# Danio rerio mtx3 – Metaxin-3

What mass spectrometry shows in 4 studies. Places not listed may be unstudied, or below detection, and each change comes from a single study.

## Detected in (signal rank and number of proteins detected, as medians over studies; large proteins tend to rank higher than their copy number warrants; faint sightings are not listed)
brain	rank 350 of 800 (1 study)
ventricle	rank 1300 of 5000 (1 study)
retina	rank 700 of 1300 (1 study)
atrium	rank 1800 of 5300 (1 study)

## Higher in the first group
day 18 (early stationary phase) vs day 7 (mid-exponential phase) [zebrafish PAC2 embryonic cell line cultured cells]: 3.3x (n=3)